**Homo sapiens Signal transducing adapter molecule 2 (STAM2) (entries 1 to 200 of 602)**

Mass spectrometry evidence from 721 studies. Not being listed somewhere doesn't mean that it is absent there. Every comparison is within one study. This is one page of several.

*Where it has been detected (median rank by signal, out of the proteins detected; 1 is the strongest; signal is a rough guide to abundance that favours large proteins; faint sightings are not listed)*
  epithelial cells: rank 180 of 2900 (1 study)
  QH cells: rank 350 of 3500 (1 study)
  OE33 cells: rank 440 of 3700 (1 study)
  LM2 cells: rank 690 of 7400 (1 study)
  colon cancer cells: rank 660 of 6100 (1 study)
  TIG-3 cells: rank 740 of 6700 (1 study)
  SK-MEL-239 cells: rank 720 of 4700 (1 study)
  mammary epithelial and breast cancer cell lines: rank 770 of 4300 (1 study)
  THP-1 cells (Homo sapiens with Semliki Forest virus): rank 850 of 4900 (1 study)
  OCI-Ly1 cells: rank 1100 of 7900 (1 study)
  HFFF-TERT fibroblasts (Homo sapiens with human cytomegalovirus): rank 930 of 5800 (1 study)
  RC-K8 cells: rank 1100 of 7800 (1 study)
  testis: rank 970 of 5700 (1 study)
  blood platelets: rank 800 of 3700 (2 studies, 530 to 1100)
  peripheral blood AML blasts: rank 1000 of 5500 (1 study)
  brain: rank 900 of 4300 (2 studies, 640 to 1200)
  foreskin fibroblasts: rank 1200 of 7200 (1 study)
  HFFF2 cells: rank 1300 of 6700 (1 study)
  hepatic stellate cells: rank 1300 of 6400 (1 study)
  hESC-derived organoids: rank 1500 of 7200 (1 study)
  A549 cells (Homo sapiens with Severe acute respiratory syndrome coronavirus 2): rank 1300 of 5500 (2 studies, 67 to 2500)
  MEL202 R625G-DEG cells: rank 1500 of 7900 (1 study)
  tumor pericytes: rank 1300 of 5600 (1 study)
  hTERT RPE-1 cells: rank 1500 of 7100 (3 studies, 1100 to 1900)
  1BR3-hTERT cells: rank 1600 of 7400 (1 study)
  A549 cells (Homo sapiens with Simian adenovirus Y25 with Severe acute respiratory syndrome coronavirus 2): rank 1500 of 6400 (1 study)
  induced neurons: rank 1600 of 7800 (2 studies, 450 to 2800)
  A-498 cells: rank 1600 of 7400 (1 study)
  RPE1 cells: rank 1400 of 5100 (2 studies, 1200 to 1500)
  femoral artery: rank 1200 of 3600 (1 study)
  BT40 cells: rank 1300 of 4600 (1 study)
  SW1990 cells: rank 1600 of 7000 (1 study)
  MRC-5 cells: rank 1400 of 4700 (2 studies, 1000 to 1700)
  osteoblasts: rank 1700 of 7100 (1 study)
  kidney tubular epithelial cells: rank 2000 of 9200 (1 study)
  ES-2 cells: rank 1500 of 4800 (1 study)
  pancreatic neuroendocrine neoplasm: rank 1800 of 7000 (1 study)
  MRC-5 cells (Homo sapiens with Simian adenovirus Y25 with Severe acute respiratory syndrome coronavirus 2): rank 1700 of 5900 (1 study)
  SKOV3-IP1 cells: rank 1800 of 6300 (1 study)
  CaOV3 cells: rank 1600 of 5000 (1 study)
  WM239A cells: rank 1900 of 7200 (1 study)
  SNU-387 cells: rank 1800 of 6300 (2 studies, 1500 to 2100)
  OCI-AML2 cells: rank 1200 of 2700 (1 study)
  SK-OV-3 cells: rank 1500 of 4400 (4 studies, 740 to 2500)
  giant cell tumor of bone cells: rank 1900 of 7000 (1 study)
  HFF-1 cells: rank 1900 of 7200 (2 studies, 1700 to 2200)
  cholangiocytes: rank 2000 of 7500 (1 study)
  Hs 578T cells: rank 1800 of 5600 (2 studies, 1500 to 2100)
  RERF-LC-KJ cells: rank 1300 of 3300 (1 study)
  HFFF-TERT fibroblasts: rank 1900 of 6900 (2 studies, 1800 to 2100)
  dental pulp stem cells: rank 1600 of 4400 (1 study)
  honeycomb cyst airway: rank 1400 of 3500 (1 study)
  NCI-H929 cells: rank 2200 of 8500 (1 study)
  HFFF-TERT fibroblasts (Homo sapiens with Vaccinia virus): rank 2000 of 6900 (2 studies, 1800 to 2200)
  urothelial cells (Homo sapiens with BK polyomavirus): rank 2100 of 7500 (1 study)
  peripheral blood mononuclear cells: rank 1900 of 6100 (4 studies, 1700 to 3100)
  bone marrow stromal stem cells: rank 1500 of 3700 (1 study)
  LS1034 cells: rank 2200 of 7900 (1 study)
  renal proximal tubular epithelial cells: rank 2100 of 7500 (1 study)
  urothelial cells: rank 2100 of 7500 (1 study)
  luminal progenitor cells: rank 1900 of 5800 (1 study)
  granulosa cells: rank 1900 of 5700 (1 study)
  dermal microvascular endothelial cells: rank 2000 of 6700 (2 studies, 1800 to 2300)
  glioblastoma tumor: rank 1400 of 3100 (1 study)
  bone marrow mesenchymal stem cells: rank 1600 of 4000 (3 studies, 1100 to 2100)
  mammary xenograft tumor (Homo sapiens with Mus musculus): rank 2300 of 8100 (1 study)
  NALM-6 cells: rank 2300 of 8100 (1 study)
  2-cell embryo: rank 2000 of 6100 (1 study)
  ERα-CALUX cells: rank 1800 of 4700 (1 study)
  iPSC-derived astrocytes: rank 2100 of 6800 (4 studies, 1900 to 3400)
  NCH82 cells: rank 1300 of 2600 (1 study)
  GAMG cells: rank 2100 of 7000 (2 studies, 1700 to 2600)
  JHOC-5 cells: rank 2100 of 6900 (2 studies, 1700 to 2600)
  T24 cells: rank 2000 of 5700 (3 studies, 1900 to 3400)
  1321N1 cells: rank 2700 of 11000 (1 study)
  articular chondrocytes: rank 2200 of 7200 (1 study)
  HUVEC-CS cells: rank 2000 of 5900 (1 study)
  OKF6/TERT1 cells: rank 1700 of 4100 (1 study)
  germinal vesicle oocytes: rank 2000 of 6000 (1 study)
  PANC-1 and stellate cell co-culture: rank 1200 of 2200 (1 study)
  renal proximal tubular epithelial cells (Homo sapiens with BK polyomavirus): rank 2300 of 7500 (1 study)
  dermal fibroblasts: rank 2000 of 5700 (8 studies, middle half 1500 to 2300)
  blood outgrowth endothelial cells: rank 2400 of 8300 (1 study)
  liver endothelial cells: rank 2400 of 8400 (1 study)
  aortic smooth muscle cells: rank 1900 of 5300 (1 study)
  meibomian gland carcinoma cells: rank 1600 of 3800 (1 study)
  HPAC cells: rank 2100 of 6100 (1 study)
  coronary artery endothelial cells: rank 1800 of 4800 (2 studies, 1200 to 2500)
  HFF-1 cells (Homo sapiens with Human betaherpesvirus 5): rank 1900 of 5100 (1 study)
  IGROV1 cells: rank 1900 of 5200 (1 study)
  IMR-90 cells: rank 2300 of 7500 (1 study)
  iPSC-derived dopaminergic neurons: rank 2500 of 8800 (1 study)
  MCF-7 cells: rank 2100 of 6400 (21 studies, middle half 1600 to 3500)
  head and neck squamous cell carcinoma tumor: rank 2600 of 9200 (1 study)
  Panc-1 cells: rank 2100 of 6200 (6 studies, 1200 to 3000)
  cardiac endothelial cells: rank 2500 of 8400 (1 study)
  Tig120 fibroblasts: rank 1600 of 3500 (1 study)
  mature monocyte-derived dendritic cells (Homo sapiens with human herpesvirus 2): rank 1700 of 3800 (1 study)
  HMC3 cells: rank 2500 of 8200 (1 study)
  JJN-3 cells: rank 2500 of 8400 (1 study)
  AsPC-1 cells: rank 2300 of 6700 (1 study)
  KM12L4a cells: rank 2100 of 5600 (1 study)
  mature monocyte-derived dendritic cells (Homo sapiens with human herpesvirus 1): rank 1700 of 3800 (1 study)
  osteosarcoma cells: rank 2300 of 7100 (1 study)
  kidney: rank 1800 of 4200 (2 studies, 1500 to 2200)
  mesenchymal stem cells: rank 2300 of 6900 (2 studies, 1700 to 2900)
  kidney endothelial cells: rank 2600 of 8500 (1 study)
  lung endothelial cells: rank 2600 of 8500 (1 study)
  brain endothelial cells: rank 2600 of 8500 (1 study)
  iPSC-derived neuronal cells: rank 2500 of 7600 (1 study)
  bone marrow mesenchymal progenitor cells: rank 1700 of 3500 (1 study)
  NCI-H2030 cells: rank 2100 of 5600 (2 studies, 1700 to 2600)
  HFFF2 cells (Homo sapiens with Human betaherpesvirus 5): rank 2400 of 6800 (1 study)
  monocyte-derived mature dendritic cells: rank 1800 of 3900 (1 study)
  monocyte-derived mature dendritic cells (Homo sapiens with Human alphaherpesvirus 2): rank 1800 of 3900 (1 study)
  SNU-C5 cells (Homo sapiens with Escherichia coli): rank 2800 of 9100 (1 study)
  KURAMOCHI cells: rank 2100 of 5100 (1 study)
  subcutaneous adipose tissue: rank 2000 of 4800 (2 studies, 1600 to 2500)
  skin fibroblasts: rank 1900 of 4400 (7 studies, 880 to 3100)
  ARPE-19 cells: rank 2400 of 6600 (2 studies, 2300 to 2400)
  cartilage chondrocytes: rank 1600 of 3100 (1 study)
  trophectoderm-like cells: rank 2700 of 8600 (1 study)
  monocytes: rank 1800 of 3900 (1 study)
  monocyte-derived mature dendritic cells (Homo sapiens with Human alphaherpesvirus 1): rank 1800 of 3900 (1 study)
  SNU-C5 cells: rank 2600 of 8000 (1 study)
  lentoid bodies: rank 2800 of 8700 (1 study)
  Panc 10.05 cells: rank 2200 of 5500 (1 study)
  naive pluripotent stem cells: rank 2000 of 4300 (1 study)
  synovial fibroblasts: rank 2300 of 6000 (1 study)
  COR-L24 cells: rank 2800 of 8500 (1 study)
  cultured breast cell line: rank 2500 of 6900 (1 study)
  trophectoderm stem cells: rank 1700 of 3000 (1 study)
  MCF7 and T47D cells: rank 2600 of 7400 (1 study)
  fibroblasts (Homo sapiens with human cytomegalovirus): rank 2500 of 6600 (1 study)
  fibroblasts (Homo sapiens with Murine respirovirus): rank 2600 of 7300 (1 study)
  gingival fibroblasts (Homo sapiens with Human alphaherpesvirus 1): rank 2200 of 5200 (1 study)
  H1299 cells: rank 2600 of 7300 (3 studies, 2100 to 2800)
  AC16 cells (Homo sapiens with Severe acute respiratory syndrome coronavirus 2): rank 2000 of 4400 (1 study)
  RKO cells: rank 2600 of 7100 (4 studies, 1900 to 3600)
  pancreatic tumor: rank 2800 of 8200 (2 studies, 2700 to 2900)
  SW1463 cells: rank 2900 of 8600 (1 study)
  pancreatic stellate cells: rank 2000 of 4200 (1 study)
  mature monocyte-derived dendritic cells: rank 1900 of 3800 (1 study)
  dorsolateral prefrontal cortex: rank 1700 of 2800 (1 study)
  K029A cells: rank 2600 of 6600 (1 study)
  NCI-H660 cells: rank 3100 of 9500 (1 study)
  fibroblasts: rank 2600 of 6800 (5 studies, 1800 to 3700)
  BeWo b30 cells: rank 2000 of 4000 (1 study)
  aortic endothelial cells: rank 2500 of 6100 (2 studies)
  keratinocytes: rank 2000 of 4100 (4 studies, 1700 to 2200)
  H441 cells: rank 2800 of 7600 (3 studies, 1900 to 3700)
  SK-N-SH cells (Homo sapiens with Severe acute respiratory syndrome coronavirus 2): rank 2200 of 4600 (1 study)
  cerebral organoids: rank 2600 of 6800 (5 studies, 2200 to 3600)
  HEK293 Flp-In cells: rank 3000 of 8400 (1 study)
  metastatic pancreatic ductal adenocarcinoma tumor: rank 2700 of 7000 (1 study)
  iPSC-derived macrophages: rank 2700 of 7200 (2 studies, 1800 to 3700)
  intermediate monocytes: rank 2100 of 4100 (1 study)
  NCI-H1568 cells: rank 2700 of 7200 (1 study)
  EA.hy926 cells: rank 2900 of 7900 (2 studies, 2500 to 3300)
  SCaBER cells: rank 2400 of 5400 (1 study)
  urothelial tumor cells: rank 2000 of 3700 (1 study)
  lymphoma cell lines: rank 3100 of 9100 (1 study)
  A549 cells: rank 2600 of 6500 (22 studies, middle half 1900 to 3100)
  DKFZ-BT40 cells: rank 2400 of 5600 (1 study)
  U-87 MG cells: rank 2900 of 7900 (2 studies, 2700 to 3100)
  bone marrow mesenchymal stromal cells: rank 2300 of 4800 (2 studies, 2200 to 2300)
  coronary artery smooth muscle cells: rank 2000 of 3600 (2 studies, 1800 to 2100)
  monocyte-derived macrophages: rank 2500 of 5800 (5 studies, 1600 to 4500)
  carotid atherosclerotic plaque: rank 2200 of 4400 (1 study)
  midbrain organoids: rank 2200 of 4400 (2 studies, 1600 to 2700)
  adipose-derived stem cells: rank 1800 of 3100 (1 study)
  retinal pigment epithelium: rank 2800 of 7100 (1 study)
  THP-1 macrophages: rank 2400 of 5500 (6 studies, 1800 to 3600)
  blastocyst: rank 2500 of 5800 (1 study)
  epidermis of skin equivalent: rank 2000 of 3700 (1 study)
  SaOS-2 cells: rank 2400 of 5400 (2 studies, 1800 to 3100)
  OVSAHO cells: rank 2300 of 5000 (1 study)
  SK-N-SH cells (Homo sapiens with Japanese encephalitis virus): rank 1900 of 3200 (1 study)
  melanoma: rank 2800 of 7400 (2 studies, 2500 to 3200)
  RCC4 cells: rank 2600 of 6300 (1 study)
  A375R cells: rank 2500 of 5600 (1 study)
  THP-1 cells: rank 2600 of 6000 (9 studies, middle half 2100 to 3200)
  HCC1937 cells: rank 2100 of 4100 (1 study)
  DAOY cells: rank 2600 of 5900 (2 studies, 2300 to 2900)
  BJ-5ta cells: rank 2700 of 6400 (1 study)
  A549 cells (Homo sapiens with Influenza A virus): rank 2800 of 7100 (4 studies, 1700 to 4700)
  HGEK-16 gingival keratinocytes (Homo sapiens with Aggregatibacter aphrophilus): rank 1900 of 3300 (1 study)
  iPSC-derived neural cells: rank 3000 of 8300 (1 study)
  skin: rank 2200 of 4500 (4 studies, 1400 to 2500)
  sperm: rank 2400 of 5000 (4 studies, 1800 to 2900)
  blood neutrophils: rank 2100 of 4000 (7 studies, 1700 to 2600)
  kidney tubulointerstitium: rank 2800 of 6800 (1 study)
  PSN1 cells: rank 3200 of 8900 (1 study)
  SGBS preadipocytes: rank 1700 of 2600 (1 study)
  colon goblet cells: rank 2800 of 6800 (1 study)
  451Lu cells: rank 2100 of 4000 (1 study)
  Ishikawa cells: rank 2500 of 5400 (2 studies, 2300 to 2600)
  neutrophils: rank 1800 of 2900 (3 studies, 810 to 2000)
  BT-474 cells: rank 2600 of 5800 (4 studies, 2000 to 2900)
  HGEK-16 gingival keratinocytes (Homo sapiens with Aggregatibacter aphrophilus with Aggregatibacter actinomycetemcomitans): rank 2000 of 3300 (1 study)